Neurospora crassa Heat shock protein 78 (hsp78) [Q7SDI0]

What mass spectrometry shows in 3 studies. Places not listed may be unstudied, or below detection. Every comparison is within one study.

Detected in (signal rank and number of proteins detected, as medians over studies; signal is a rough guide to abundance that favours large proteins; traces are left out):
conidia | rank 660 of 3600 (1 study)
mycelium | rank 1400 of 3600 (1 study)
cultured cells | rank 1900 of 3200 (2 studies)